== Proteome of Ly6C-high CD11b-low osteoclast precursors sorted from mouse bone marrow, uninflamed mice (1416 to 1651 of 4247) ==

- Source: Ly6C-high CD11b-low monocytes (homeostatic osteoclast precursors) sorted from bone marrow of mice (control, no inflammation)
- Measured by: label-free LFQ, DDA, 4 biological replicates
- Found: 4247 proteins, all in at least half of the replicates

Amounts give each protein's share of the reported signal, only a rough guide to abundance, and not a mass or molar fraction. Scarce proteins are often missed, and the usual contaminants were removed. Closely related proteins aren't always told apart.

- Wdr26, WD repeat-containing protein 26	78 ppm
- Banf1, Barrier-to-autointegration factor	78 ppm
- Gmfb, Glia maturation factor beta	78 ppm
- Ralb, Ras-related protein Ral-B	78 ppm
- Gigyf2, GRB10-interacting GYF protein 2	78 ppm
- Get3, ATPase GET3	78 ppm
- Eps15, Epidermal growth factor receptor substrate 15	77 ppm
- Asf1b, Histone chaperone ASF1B	77 ppm
- Gsdmd, Gasdermin-D	77 ppm
- Zc3h11a, Zinc finger CCCH domain-containing protein 11A	77 ppm
- Impa2, Inositol monophosphatase 2	77 ppm
- Acad9, Complex I assembly factor ACAD9, mitochondrial	77 ppm
- Cwc15, Spliceosome-associated protein CWC15 homolog	77 ppm
- Taok3, Serine/threonine-protein kinase TAO3	77 ppm
- Mri1, Methylthioribose-1-phosphate isomerase	76 ppm
- Mical1, [F-actin]-monooxygenase MICAL1	76 ppm
- Lsm2, U6 snRNA-associated Sm-like protein LSm2	76 ppm
- Creb1, Cyclic AMP-responsive element-binding protein 1	76 ppm
- Fth1, Ferritin heavy chain	76 ppm
- Ybx3, Y-box-binding protein 3	76 ppm
- Abcf2, ATP-binding cassette sub-family F member 2	76 ppm
- Apobec3, DNA dC->dU-editing enzyme APOBEC-3	76 ppm
- Gcc2, GRIP and coiled-coil domain-containing protein 2	75 ppm, found in 2 of 4
- Abi1, Abl interactor 1	75 ppm
- Pycr2, Pyrroline-5-carboxylate reductase 2	75 ppm
- Ptms, Parathymosin	75 ppm
- Plxnb2, Plexin-B2	75 ppm
- Skap2, Src kinase-associated phosphoprotein 2	75 ppm
- Prpf3, U4/U6 small nuclear ribonucleoprotein Prp3	75 ppm
- Rrp12, RRP12-like protein	75 ppm
- Srrm1, Serine/arginine repetitive matrix protein 1	75 ppm
- Mcmbp, Mini-chromosome maintenance complex-binding protein	75 ppm
- Bcat2, Branched-chain-amino-acid aminotransferase, mitochondrial	75 ppm
- Znf638, Zinc finger protein 638	74 ppm
- Gpx4, Phospholipid hydroperoxide glutathione peroxidase GPX4	74 ppm
- Ccdc47, PAT complex subunit CCDC47	74 ppm
- Rfc1, Replication factor C subunit 1	74 ppm
- Wdfy4, WD repeat- and FYVE domain-containing protein 4	74 ppm
- Psme3, Proteasome activator complex subunit 3	74 ppm
- Rfc3, Replication factor C subunit 3	74 ppm
- Pold2, DNA polymerase delta subunit 2	74 ppm
- Sf3b5, Splicing factor 3B subunit 5	74 ppm
- Acsl1, Long-chain-fatty-acid--CoA ligase 1	74 ppm
- Sec13, Protein SEC13 homolog	74 ppm
- Far1, Fatty acyl-CoA reductase 1	74 ppm
- Ptpn11, Tyrosine-protein phosphatase non-receptor type 11	74 ppm
- Ube2m, NEDD8-conjugating enzyme Ubc12	74 ppm
- Trmt112, Multifunctional methyltransferase subunit TRM112-like protein	73 ppm
- Timm44, Mitochondrial import inner membrane translocase subunit TIM44	73 ppm
- Tsnax, Translin-associated protein X	73 ppm
- Rae1, mRNA export factor	73 ppm
- Sugt1, Protein SGT1 homolog	73 ppm
- Blvra, Biliverdin reductase A	73 ppm
- Sin3a, Paired amphipathic helix protein Sin3a	73 ppm
- Lcp2, Lymphocyte cytosolic protein 2	73 ppm
- Cstf2, Cleavage stimulation factor subunit 2	72 ppm
- Kif11, Kinesin-like protein KIF11	72 ppm
- Eif3k, Eukaryotic translation initiation factor 3 subunit K	72 ppm
- Limd2, LIM domain-containing protein 2	72 ppm
- Nrdc, Nardilysin	72 ppm
- Lnpep, Leucyl-cystinyl aminopeptidase	72 ppm
- Tial1, Nucleolysin TIAR	72 ppm
- Edc4, Enhancer of mRNA-decapping protein 4	72 ppm
- Pabpn1, Polyadenylate-binding protein 2	72 ppm
- Man2a1, Alpha-mannosidase 2	72 ppm
- Vps26b, Vacuolar protein sorting-associated protein 26B	71 ppm
- Trip12, E3 ubiquitin-protein ligase TRIP12	71 ppm
- Syne3, Nesprin-3	71 ppm
- Sdcbp, Syntenin-1	71 ppm
- Ppp2r2a, Serine/threonine-protein phosphatase 2A 55 kDa regulatory subunit B alpha isoform	71 ppm
- Eif3j1/Eif3j2, Eukaryotic translation initiation factor 3 subunit J-A	71 ppm
- Lrpap1, Alpha-2-macroglobulin receptor-associated protein	71 ppm
- Cggbp1, CGG triplet repeat-binding protein 1	71 ppm
- Ppp1r7, Protein phosphatase 1 regulatory subunit 7	71 ppm
- Galns, N-acetylgalactosamine-6-sulfatase	71 ppm
- Sfxn1, Sideroflexin-1	71 ppm
- Eml2, Echinoderm microtubule-associated protein-like 2	70 ppm
- Flnb, Filamin-B	70 ppm
- Wdr82, WD repeat-containing protein 82	70 ppm
- Zc3h4, Zinc finger CCCH domain-containing protein 4	70 ppm
- Ndufa12, NADH dehydrogenase [ubiquinone] 1 alpha subcomplex subunit 12	70 ppm
- Hnrnpdl, Heterogeneous nuclear ribonucleoprotein D-like	70 ppm
- Acadm, Medium-chain specific acyl-CoA dehydrogenase, mitochondrial	70 ppm
- Supt6h, Transcription elongation factor SPT6	70 ppm
- Emc1, ER membrane protein complex subunit 1	70 ppm
- Hpf1, Histone PARylation factor 1	69 ppm
- Wbp11, WW domain-binding protein 11	69 ppm
- Pdcd11, Protein RRP5 homolog	69 ppm
- Cmpk2, UMP-CMP kinase 2, mitochondrial	69 ppm
- Ap4m1, AP-4 complex subunit mu-1	69 ppm
- Rasa4, Ras GTPase-activating protein 4	69 ppm
- Usp48, Ubiquitin carboxyl-terminal hydrolase 48	69 ppm
- Scamp2, Secretory carrier-associated membrane protein 2	69 ppm
- Nop2, 28S rRNA (cytosine-C(5))-methyltransferase	69 ppm
- Rp2, Protein XRP2	69 ppm
- Adgre5, Adhesion G protein-coupled receptor E5	69 ppm
- Ufc1, Ubiquitin-fold modifier-conjugating enzyme 1	69 ppm
- Casp3, Caspase-3	69 ppm
- Magoh/Magohb, Protein mago nashi homolog	69 ppm
- Arl6ip5, PRA1 family protein 3	68 ppm
- Fmo5, Flavin-containing monooxygenase 5	68 ppm
- Slc44a2, Choline transporter-like protein 2	68 ppm
- Pirb, Paired immunoglobulin-like receptor B	68 ppm
- Limd1, LIM domain-containing protein 1	68 ppm
- Srp14, Signal recognition particle 14 kDa protein	68 ppm
- Fkbp2, Peptidyl-prolyl cis-trans isomerase FKBP2	68 ppm
- Pigs, GPI-anchor transamidase component PIGS	68 ppm
- Ugdh, UDP-glucose 6-dehydrogenase	68 ppm
- Stat5b, Signal transducer and activator of transcription 5B	68 ppm
- Aldh4a1, Delta-1-pyrroline-5-carboxylate dehydrogenase, mitochondrial	68 ppm
- Nup35, Nucleoporin NUP35	67 ppm
- Sh3bp1, SH3 domain-binding protein 1	67 ppm
- Pgm1, Phosphoglucomutase-1	67 ppm
- Emb, Embigin	67 ppm
- Pkn1, Serine/threonine-protein kinase N1	67 ppm
- Rnaseh2a, Ribonuclease H2 subunit A	67 ppm
- Sephs1, Selenide, water dikinase 1	67 ppm
- Pcyt1a, Choline-phosphate cytidylyltransferase A	67 ppm
- Tnpo3, Transportin-3	67 ppm
- Ubr5, E3 ubiquitin-protein ligase UBR5	67 ppm
- Selenoh, Selenoprotein H	67 ppm
- Itpr1, Inositol 1,4,5-trisphosphate-gated calcium channel ITPR1	66 ppm
- Sptlc2, Serine palmitoyltransferase 2	66 ppm
- Snap23, Synaptosomal-associated protein 23	66 ppm
- Phf5a, PHD finger-like domain-containing protein 5A	66 ppm
- Ankrd13a, Ankyrin repeat domain-containing protein 13A	66 ppm
- Pycr3, Pyrroline-5-carboxylate reductase 3	66 ppm
- Rab35, Ras-related protein Rab-35	66 ppm
- Ythdf2, YTH domain-containing family protein 2	66 ppm
- Emd, Emerin	66 ppm
- Gatd3, Glutamine amidotransferase-like class 1 domain-containing protein 3, mitochondrial	66 ppm
- Atxn10, Ataxin-10	66 ppm
- Tbc1d5, TBC1 domain family member 5	66 ppm
- Exosc10, Exosome complex component 10	66 ppm
- Acadvl, Very long-chain specific acyl-CoA dehydrogenase, mitochondrial	66 ppm
- Nt5c, 5'(3')-deoxyribonucleotidase, cytosolic type	65 ppm
- Eif2b2, Translation initiation factor eIF2B subunit beta	65 ppm
- Bola2, BolA-like protein 2	65 ppm
- Pfdn2, Prefoldin subunit 2	65 ppm
- Pym1, Partner of Y14 and mago	65 ppm
- Oxr1, Oxidation resistance protein 1	65 ppm
- Usp4, Ubiquitin carboxyl-terminal hydrolase 4	65 ppm
- Ist1, IST1 homolog	65 ppm
- Atp5f1d, ATP synthase F(1) complex subunit delta, mitochondrial	65 ppm, found in 3 of 4
- Stx7, Syntaxin-7	64 ppm
- Atp6v0d1, V-type proton ATPase subunit d 1	64 ppm
- Fyb1, FYN-binding protein 1	64 ppm
- Mpc2, Mitochondrial pyruvate carrier 2	64 ppm
- Ap3d1, AP-3 complex subunit delta-1	64 ppm
- Aldh3a2, Aldehyde dehydrogenase family 3 member A2	64 ppm
- Zc3h18, Zinc finger CCCH domain-containing protein 18	64 ppm
- Sec61b, Protein transport protein Sec61 subunit beta	64 ppm
- Ripk1, Receptor-interacting serine/threonine-protein kinase 1	64 ppm
- Cybc1, Cytochrome b-245 chaperone 1	64 ppm
- Flot2, Flotillin-2	64 ppm
- Atp5f1e, ATP synthase F(1) complex subunit epsilon, mitochondrial	63 ppm, found in 3 of 4
- Ndufa13, NADH dehydrogenase [ubiquinone] 1 alpha subcomplex subunit 13	63 ppm
- Mat2b, Methionine adenosyltransferase 2 subunit beta	63 ppm
- Sec62, Translocation protein SEC62	63 ppm
- Gfus, GDP-L-fucose synthase	63 ppm
- Vamp3/Vamp2, Vesicle-associated membrane protein 3	63 ppm
- Atrx, Transcriptional regulator ATRX	63 ppm
- Dnajc2, DnaJ homolog subfamily C member 2	63 ppm
- Sltm, SAFB-like transcription modulator	63 ppm
- Crkl, Crk-like protein	63 ppm
- Hacd2, Very-long-chain (3R)-3-hydroxyacyl-CoA dehydratase 2	63 ppm
- Nadk, NAD kinase	63 ppm
- Nop10, H/ACA ribonucleoprotein complex subunit 3	62 ppm
- Pmm2, Phosphomannomutase 2	62 ppm
- Lamtor3, Ragulator complex protein LAMTOR3	62 ppm
- Prrc2a, Protein PRRC2A	62 ppm
- Nutf2, Nuclear transport factor 2	62 ppm
- Gtf2b, Transcription initiation factor IIB	62 ppm
- Stt3b, Dolichyl-diphosphooligosaccharide--protein glycosyltransferase subunit STT3B	62 ppm
- Sord, Sorbitol dehydrogenase	62 ppm
- Atp6v1c1, V-type proton ATPase subunit C 1	62 ppm
- Timm50, Mitochondrial import inner membrane translocase subunit TIM50	62 ppm
- Map2k3, Dual specificity mitogen-activated protein kinase kinase 3	62 ppm
- Kdm3b, Lysine-specific demethylase 3B	61 ppm
- Apip, Methylthioribulose-1-phosphate dehydratase	61 ppm
- Cst3, Cystatin-C	61 ppm
- Rassf4, Ras association domain-containing protein 4	61 ppm
- Smarce1, SWI/SNF-related matrix-associated actin-dependent regulator of chromatin subfamily E member 1	61 ppm
- Rab18, Ras-related protein Rab-18	61 ppm
- Mgst1, Microsomal glutathione S-transferase 1	61 ppm
- Pik3r1, Phosphatidylinositol 3-kinase regulatory subunit alpha	61 ppm
- Nucb2, Nucleobindin-2	61 ppm
- Lamtor1, Ragulator complex protein LAMTOR1	61 ppm
- Prpf4, U4/U6 small nuclear ribonucleoprotein Prp4	61 ppm
- Ptrh2, Peptidyl-tRNA hydrolase 2, mitochondrial	61 ppm
- Prps1, Ribose-phosphate pyrophosphokinase 1	61 ppm
- Prrc1, Protein PRRC1	61 ppm
- Pdcd6, Programmed cell death protein 6	61 ppm
- Pdcd10, Programmed cell death protein 10	61 ppm
- Znf706, Zinc finger protein 706	61 ppm
- Myo9b, Unconventional myosin-IXb	61 ppm
- Dhx38, Pre-mRNA-splicing factor ATP-dependent RNA helicase PRP16	61 ppm
- Strn4, Striatin-4	61 ppm
- Usp15, Ubiquitin carboxyl-terminal hydrolase 15	60 ppm
- Ythdf1, YTH domain-containing family protein 1	60 ppm
- Dglucy, D-glutamate cyclase, mitochondrial	60 ppm
- Spcs3, Signal peptidase complex subunit 3	60 ppm
- Prpf38b, Pre-mRNA-splicing factor 38B	60 ppm
- Usp9x, Ubiquitin carboxyl-terminal hydrolase 9X	60 ppm
- Kif2c, Kinesin-like protein KIF2C	60 ppm
- Tbl1xr1, F-box-like/WD repeat-containing protein TBL1XR1	60 ppm
- Ada, Adenosine deaminase	60 ppm
- Hnrnph3, Heterogeneous nuclear ribonucleoprotein H3	60 ppm
- Clasp1, CLIP-associating protein 1	60 ppm
- Gltp, Glycolipid transfer protein	60 ppm
- Srsf10, Serine/arginine-rich splicing factor 10	60 ppm
- Ppp1r9b, Neurabin-2	60 ppm
- Tfg, TFG protein	60 ppm
- Tm9sf3, Transmembrane 9 superfamily member 3	60 ppm
- Tmx3, Protein disulfide-isomerase TMX3	59 ppm
- Arhgap30, Rho GTPase-activating protein 30	59 ppm
- Vps36, Vacuolar protein-sorting-associated protein 36	59 ppm
- Mlkl, Mixed lineage kinase domain-like protein	59 ppm
- Cr1l, Complement component receptor 1-like protein	59 ppm
- Gtf2f2, General transcription factor IIF subunit 2	59 ppm
- Ep300, Histone acetyltransferase p300	59 ppm
- Arhgap9, ArhGAP9	59 ppm
- Bop1, Ribosome biogenesis protein BOP1	59 ppm
- Isoc1, Isochorismatase domain-containing protein 1	59 ppm
- Prkar2b, cAMP-dependent protein kinase type II-beta regulatory subunit	58 ppm
- Cdca8, Borealin	58 ppm
- Rbm22, Pre-mRNA-splicing factor RBM22	58 ppm
- Frg1, Protein FRG1	58 ppm
- Ccdc88b, Coiled-coil domain-containing protein 88B	58 ppm
- Ifi35, Interferon-induced 35 kDa protein homolog	58 ppm
- Zmpste24, CAAX prenyl protease 1 homolog	58 ppm
- Swap70, Switch-associated protein 70	58 ppm
- Fxr1, RNA-binding protein FXR1	58 ppm
- Arhgap15, Rho GTPase-activating protein 15	58 ppm
- Cpsf3, Cleavage and polyadenylation specificity factor subunit 3	58 ppm
- Chchd3, MICOS complex subunit Mic19	58 ppm